## LAM6 (Membrane-anchored lipid-binding protein LAM6), Saccharomyces cerevisiae [Q08001]

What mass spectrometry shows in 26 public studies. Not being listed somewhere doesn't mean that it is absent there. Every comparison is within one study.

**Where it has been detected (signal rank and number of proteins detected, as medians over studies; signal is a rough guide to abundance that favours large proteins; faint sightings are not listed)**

* cultured cells	rank 2200 of 3800 (18 studies, middle half 1600 to 2500)

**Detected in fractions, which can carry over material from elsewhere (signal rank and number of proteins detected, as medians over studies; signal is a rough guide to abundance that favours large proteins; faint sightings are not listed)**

* cultured cells, ER membranes, Elo3 immunoisolation	rank 250 of 2100 (1 study)
* cultured cells, ER membranes, Rtn1 immunoisolation	rank 240 of 1600 (1 study)
* cultured cells, carbonate-washed membranes	rank 840 of 2900 (1 study)

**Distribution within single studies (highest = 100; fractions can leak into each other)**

* fractions of cultured cells: ER membranes, Rtn1 immunoisolation 100, carbonate-washed membranes 17, crude membranes 7, whole 5
* fractions of cultured cells: 3,000 g pellet 100, 1,000 g pellet 74, 6,000 g pellet 67, 12,000 g pellet 10

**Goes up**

* tunicamycin (4 h) vs untreated — wild-type Saccharomyces cerevisiae cells grown in SCD medium — 2.1× (n=4)
* tunicamycin (4 h) vs untreated, in rpn4 deletion cells — wild-type Saccharomyces cerevisiae cells grown in SCD medium — 4.3× (n=4)
* 8 mM DTT (2 h) vs untreated — whole-cell homogenate of Saccharomyces cerevisiae (strain SSY122) cells grown in SCD medium — 2.8× (n=3)
* 2 ug/ml tunicamycin (3 h) vs untreated — whole-cell homogenate of Saccharomyces cerevisiae (strain SSY122) cells grown in SCD medium — 2.7× (n=3)

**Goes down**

* rpn4 deletion vs wild type, both untreated — wild-type Saccharomyces cerevisiae cells grown in SCD medium — 1.6× (n=4)

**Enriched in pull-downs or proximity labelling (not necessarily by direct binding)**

* HA-PUB1 WT pull-down vs background control pull-down — anti-HA pull-downs from Saccharomyces cerevisiae cell lysates — 11× (n=5)
* ALFA-tagged Lcb1 pull-down vs untagged control pull-down — anti-ALFA pull-downs from Saccharomyces cerevisiae cells — 3.1× (n=3)
* ALFA-tagged Lcb1 lacking transmembrane helix 1 pull-down vs untagged control pull-down — anti-ALFA pull-downs from Saccharomyces cerevisiae cells — 4.6× (n=3)

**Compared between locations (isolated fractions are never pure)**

* Elo3-isolated ER membranes vs whole cell lysate — Saccharomyces cerevisiae cells expressing Elo3 bait grown in SCD complete medium — 12× higher (n=3)
* Rtn1-isolated ER membranes vs whole cell lysate — Saccharomyces cerevisiae cells expressing Rtn1 bait grown in SCD complete medium — 13× higher (n=3)

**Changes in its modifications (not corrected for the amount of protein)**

* S118 phosphorylation (Q08001): nitrogen starvation vs exponential growth, wild type — Saccharomyces cerevisiae wild-type cells grown in synthetic dextrose complete medium — 2× lower (n=6)
* S142 phosphorylation (Q08001): 8 days of starvation vs exponential growth, both untreated — Saccharomyces cerevisiae cells grown in SD medium — quantified only in day 8 untreated (n=3)
* S142 phosphorylation (Q08001): nitrogen starvation vs exponential growth, wild type — Saccharomyces cerevisiae wild-type cells grown in synthetic dextrose complete medium — 1.7× higher (n=6)
* S58 phosphorylation (Q08001): rim15 deletion vs wild type, both treated with rapamycin for 1 h — Saccharomyces cerevisiae cells grown in synthetic dextrose complete medium — 8.7× lower (n=3)
* S58 phosphorylation (Q08001): rapamycin for 1 h vs untreated, in npr1 deletion cells — Saccharomyces cerevisiae cells grown in synthetic dextrose complete medium — 1.8× higher (n=3)
* S58 phosphorylation (Q08001): 8 days of starvation vs exponential growth, both untreated — Saccharomyces cerevisiae cells grown in SD medium — 3.7× lower (n=3)
* S58 phosphorylation (Q08001): nitrogen starvation vs exponential growth, wild type — Saccharomyces cerevisiae wild-type cells grown in synthetic dextrose complete medium — 1.5× higher (n=6)
* S591 phosphorylation (Q08001): starvation vs exponential growth — Saccharomyces cerevisiae BY4741 cells — 1.9× higher (n=2)
* S597 phosphorylation (Q08001): rim15 deletion vs wild type, both treated with rapamycin for 1 h — Saccharomyces cerevisiae cells grown in synthetic dextrose complete medium — 2.6× higher (n=3)
* S67 phosphorylation (Q08001): rapamycin for 1 h vs untreated, in npr1 deletion cells — Saccharomyces cerevisiae cells grown in synthetic dextrose complete medium — 1.9× lower (n=3)
* S78 phosphorylation (Q08001): rapamycin for 1 h vs untreated, in npr1 deletion cells — Saccharomyces cerevisiae cells grown in synthetic dextrose complete medium — 1.6× higher (n=3)
* S78 phosphorylation (Q08001): starvation vs exponential growth — Saccharomyces cerevisiae BY4741 cells — 3.2× lower (n=2)
* T343 phosphorylation (Q08001): 8 days of starvation vs exponential growth, both untreated — Saccharomyces cerevisiae cells grown in SD medium — 5× higher (n=3)